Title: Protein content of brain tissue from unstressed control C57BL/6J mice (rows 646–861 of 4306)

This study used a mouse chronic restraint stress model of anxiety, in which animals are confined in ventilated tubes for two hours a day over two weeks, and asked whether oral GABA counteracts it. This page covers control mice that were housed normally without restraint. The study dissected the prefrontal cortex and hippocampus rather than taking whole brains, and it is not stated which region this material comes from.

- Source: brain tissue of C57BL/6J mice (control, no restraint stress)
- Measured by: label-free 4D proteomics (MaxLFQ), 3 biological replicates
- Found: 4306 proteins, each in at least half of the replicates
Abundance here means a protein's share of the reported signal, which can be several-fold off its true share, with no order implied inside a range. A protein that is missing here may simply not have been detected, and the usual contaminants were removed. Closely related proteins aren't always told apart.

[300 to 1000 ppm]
Abcb7 (Iron-sulfur clusters transporter ABCB7, mitochondrial); Abcd3 (ATP-binding cassette sub-family D member 3); Abr (Active breakpoint cluster region-related protein); Api5 (Apoptosis inhibitor 5); Apoc3 (Apolipoprotein C-III); Apoe (Apolipoprotein E); Blvrb (Flavin reductase (NADPH)); Cacna2d3 (Voltage-dependent calcium channel subunit alpha-2/delta-3); Cap1 (Adenylyl cyclase-associated protein 1); Cenpv (Centromere protein V); Cntfr (Ciliary neurotrophic factor receptor subunit alpha); Coro1c (Coronin-1C); Ctsb (Cathepsin B); Cyb5b (Cytochrome b5 type B); Cyb5r3 (NADH-cytochrome b5 reductase 3); Dctn2 (Dynactin subunit 2); Ddx5 (Probable ATP-dependent RNA helicase DDX5); Dlst (Dihydrolipoyllysine-residue succinyltransferase component of 2-oxoglutarate dehydrogenase complex, mitochondrial); Epm2aip1 (EPM2A-interacting protein 1); Gabarapl2 (Gamma-aminobutyric acid receptor-associated protein-like 2); Gpm6b (Neuronal membrane glycoprotein M6-b); Gpr37l1 (G-protein coupled receptor 37-like 1).
Gria1 (Glutamate receptor 1); Grin2b (Glutamate receptor ionotropic, NMDA 2B); Gstm5 (Glutathione S-transferase Mu 5); Hmgb1 (High mobility group protein B1); Hsph1 (Heat shock protein 105 kDa); Kcnd2 (A-type voltage-gated potassium channel KCND2); L1cam (Neural cell adhesion molecule L1); Lingo1 (Leucine-rich repeat and immunoglobulin-like domain-containing nogo receptor-interacting protein 1); Lmna (Prelamin-A/C); Lta4h (Leukotriene A-4 hydrolase); Mapk3 (Mitogen-activated protein kinase 3); Micos13 (MICOS complex subunit MIC13); Ndufb3 (NADH dehydrogenase [ubiquinone] 1 beta subcomplex subunit 3); Ndufb8 (NADH dehydrogenase [ubiquinone] 1 beta subcomplex subunit 8, mitochondrial); Ndufv1 (NADH dehydrogenase [ubiquinone] flavoprotein 1, mitochondrial); Ngef (Ephexin-1); Ogt (UDP-N-acetylglucosamine--peptide N-acetylglucosaminyltransferase 110 kDa subunit); Pip5k1c (Phosphatidylinositol 4-phosphate 5-kinase type-1 gamma); Pithd1 (PITH domain-containing protein 1); Ppfia3 (Liprin-alpha-3); Ppp1ca (Serine/threonine-protein phosphatase PP1-alpha catalytic subunit); Psma6 (Proteasome subunit alpha type-6).
Purb (Transcriptional regulator protein Pur-beta); Rabggta (Geranylgeranyl transferase type-2 subunit alpha); Scai (Protein SCAI); Srgap3 (SLIT-ROBO Rho GTPase-activating protein 3); Stxbp5 (Syntaxin-binding protein 5); Ttr (Transthyretin); U2af1 (Splicing factor U2AF 35 kDa subunit); Usp9x (Ubiquitin carboxyl-terminal hydrolase 9X); Vapb (Vesicle-associated membrane protein-associated protein B); Wasf1 (Actin-binding protein WASF1).

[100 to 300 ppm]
Abhd12 (Lysophosphatidylserine lipase ABHD12); Acadl (Long-chain specific acyl-CoA dehydrogenase, mitochondrial); Acot11 (Acyl-coenzyme A thioesterase 11); Acp1 (Low molecular weight phosphotyrosine protein phosphatase); Acsbg1 (Long-chain-fatty-acid--CoA ligase ACSBG1); Add2 (Beta-adducin); Ak5 (Adenylate kinase isoenzyme 5); Akr1a1 (Aldo-keto reductase family 1 member A1).
Alcam (CD166 antigen); Alyref (THO complex subunit 4); Anxa5 (Annexin A5); Anxa7 (Annexin A7); Ap3d1 (AP-3 complex subunit delta-1); Arf5 (ADP-ribosylation factor 5); Aspa (Aspartoacylase); Asrgl1 (Isoaspartyl peptidase/L-asparaginase).
Atad3a (ATPase family AAA domain-containing protein 3A); Baiap2 (BAR/IMD domain-containing adapter protein 2); Banf1 (Barrier-to-autointegration factor); Blmh (Bleomycin hydrolase); Cacna2d1 (Voltage-dependent calcium channel subunit alpha-2/delta-1); Cacng8 (Voltage-dependent calcium channel gamma-8 subunit); Camkv (CaM kinase-like vesicle-associated protein); Cand1 (Cullin-associated NEDD8-dissociated protein 1).
Cask (Peripheral plasma membrane protein CASK); Cdipt (CDP-diacylglycerol--inositol 3-phosphatidyltransferase); Cnrip1 (CB1 cannabinoid receptor-interacting protein 1); Cntn2 (Contactin-2); Coro1a (Coronin-1A); Cplx1 (Complexin-1); Ctnnb1 (Catenin beta-1); Dars1 (Aspartate--tRNA ligase, cytoplasmic).
Dctn1 (Dynactin subunit 1); Ddah1 (N(G),N(G)-dimethylarginine dimethylaminohydrolase 1); Ddost (Dolichyl-diphosphooligosaccharide--protein glycosyltransferase 48 kDa subunit); Ddt (D-dopachrome decarboxylase); Ddx17 (Probable ATP-dependent RNA helicase DDX17); Ddx3x (ATP-dependent RNA helicase DDX3X); Dhx9 (ATP-dependent RNA helicase A); Dmxl2 (DmX-like protein 2).
Dync1li1 (Cytoplasmic dynein 1 light intermediate chain 1); Efhd2 (EF-hand domain-containing protein D2); Eif3b (Eukaryotic translation initiation factor 3 subunit B); Eif3l (Eukaryotic translation initiation factor 3 subunit L); Eif4g1 (Eukaryotic translation initiation factor 4 gamma 1); Eipr1 (EARP and GARP complex-interacting protein 1); Elmo2 (Engulfment and cell motility protein 2); Eri3 (ERI1 exoribonuclease 3).
Erp44 (Endoplasmic reticulum resident protein 44); Fgb (Fibrinogen beta chain); Flot2 (Flotillin-2); Gabrb3 (Gamma-aminobutyric acid receptor subunit beta-3); Gde1 (Glycerophosphodiester phosphodiesterase 1); Gdpd1 (Lysophospholipase D GDPD1); Glrx3 (Glutaredoxin-3); Gnai1 (Guanine nucleotide-binding protein G(i) subunit alpha-1).
Gng3 (Guanine nucleotide-binding protein G(I)/G(S)/G(O) subunit gamma-3); Gnl1 (Guanine nucleotide-binding protein-like 1); Gpc1 (Glypican-1); Gpd1 (Glycerol-3-phosphate dehydrogenase [NAD(+)], cytoplasmic); Gsta4 (Glutathione S-transferase A4); Gstm7 (Glutathione S-transferase Mu 7); Hadh (Hydroxyacyl-coenzyme A dehydrogenase, mitochondrial); Hagh (Hydroxyacylglutathione hydrolase, mitochondrial).
Hexb (Beta-hexosaminidase subunit beta); Hibch (3-hydroxyisobutyryl-CoA hydrolase, mitochondrial); Hnrnpa1 (Heterogeneous nuclear ribonucleoprotein A1); Hnrnpab (Heterogeneous nuclear ribonucleoprotein A/B); Hnrnpll (Heterogeneous nuclear ribonucleoprotein L-like); Hnrnpul2 (Heterogeneous nuclear ribonucleoprotein U-like protein 2); Hpx (Hemopexin); Hsdl1 (Inactive hydroxysteroid dehydrogenase-like protein 1).
Ide (Insulin-degrading enzyme); Ipo5 (Importin-5); Jcad (Junctional cadherin 5-associated protein); Kctd4 (BTB/POZ domain-containing protein KCTD4); Kif2a (Kinesin-like protein KIF2A); Kras (GTPase KRas); Lonp1 (Lon protease homolog, mitochondrial); Lrpprc (Leucine-rich PPR motif-containing protein, mitochondrial).
Lysmd1 (LysM and putative peptidoglycan-binding domain-containing protein 1); Mag (Myelin-associated glycoprotein); Me1 (NADP-dependent malic enzyme); Mtatp6 (ATP synthase F(0) complex subunit a); Mtcl3 (Microtubule cross-linking factor 3); Mthfd1 (C-1-tetrahydrofolate synthase, cytoplasmic); Mug1 (Murinoglobulin-1); Myef2 (Myelin expression factor 2).
Myl6 (Myosin light polypeptide 6); Nars1 (Asparagine--tRNA ligase, cytoplasmic); Nceh1 (Neutral cholesterol ester hydrolase 1); Ncl (Nucleolin); Ncln (BOS complex subunit NCLN); Ndufa2 (NADH dehydrogenase [ubiquinone] 1 alpha subcomplex subunit 2); Ndufs6 (NADH dehydrogenase [ubiquinone] iron-sulfur protein 6, mitochondrial); Nedd4 (E3 ubiquitin-protein ligase NEDD4).
Nipsnap3b (Protein NipSnap homolog 3B); Nudc (Nuclear migration protein nudC); Olfm1 (Noelin); Pcbp2 (Poly(rC)-binding protein 2); Pccb (Propionyl-CoA carboxylase beta chain, mitochondrial); Pcyt2 (Ethanolamine-phosphate cytidylyltransferase); Pfkl (ATP-dependent 6-phosphofructokinase, liver type); Phf24 (PHD finger protein 24).
Phgdh (D-3-phosphoglycerate dehydrogenase); Phyhip (Phytanoyl-CoA hydroxylase-interacting protein); Pip4k2b (Phosphatidylinositol 5-phosphate 4-kinase type-2 beta); Prdx2 (Peroxiredoxin-2); Prxl2a (Peroxiredoxin-like 2A); Psma3 (Proteasome subunit alpha type-3); Psmc2 (26S proteasome regulatory subunit 7); Psmd2 (26S proteasome non-ATPase regulatory subunit 2).
Ptk2b (Protein-tyrosine kinase 2-beta); Rab2a (Ras-related protein Rab-2A); Ran (GTP-binding nuclear protein Ran); Rapgef2 (Rap guanine nucleotide exchange factor 2); Rock2 (Rho-associated protein kinase 2); Rph3a (Rabphilin-3A); Rpl32 (Large ribosomal subunit protein eL32); Rpn1 (Dolichyl-diphosphooligosaccharide--protein glycosyltransferase subunit 1).
Rps2 (Small ribosomal subunit protein uS5); Rps3a (Small ribosomal subunit protein eS1); Rps4x (Small ribosomal subunit protein eS4); Rufy3 (Protein RUFY3); Scg2 (Secretogranin-2); Scn1b (Sodium channel regulatory subunit beta-1); Scn2a (Sodium channel protein type 2 subunit alpha); Sec14l2 (SEC14-like protein 2).
Sec31a (Protein transport protein Sec31A); Septin3 (Neuronal-specific septin-3); Serpinf2 (Alpha-2-antiplasmin); Sfpq (Splicing factor, proline- and glutamine-rich); Shank1 (SH3 and multiple ankyrin repeat domains protein 1); Skp1 (S-phase kinase-associated protein 1); Slc12a5 (Solute carrier family 12 member 5); Slc25a46 (Mitochondrial outer membrane protein SLC25A46).
Slc4a10 (Sodium-driven chloride bicarbonate exchanger); Slc6a9 (Sodium- and chloride-dependent glycine transporter 1); Snd1 (Staphylococcal nuclease domain-containing protein 1); Snx6 (Sorting nexin-6); Sptb (Spectrin beta chain, erythrocytic); Src (Proto-oncogene tyrosine-protein kinase Src); Srsf1 (Serine/arginine-rich splicing factor 1); St13 (Hsc70-interacting protein).
Stk24 (Serine/threonine-protein kinase 24); Stk39 (STE20/SPS1-related proline-alanine-rich protein kinase); Stx1a (Syntaxin-1A); Syncrip (Heterogeneous nuclear ribonucleoprotein Q); Synpo (Synaptopodin); Syt7 (Synaptotagmin-7); Tars3 (Threonine--tRNA ligase 2, cytoplasmic); Tmem65 (Transmembrane protein 65).
Tpd52l2 (Tumor protein D54); Trappc4 (Trafficking protein particle complex subunit 4); Tuba4a (Tubulin alpha-4A chain); Ubxn6 (UBX domain-containing protein 6); Ufc1 (Ubiquitin-fold modifier-conjugating enzyme 1); Unc13a (Protein unc-13 homolog A); Uqcrq (Cytochrome b-c1 complex subunit 8); Usp5 (Ubiquitin carboxyl-terminal hydrolase 5).
Vat1 (Synaptic vesicle membrane protein VAT-1 homolog); Vdac3 (Non-selective voltage-gated ion channel VDAC3).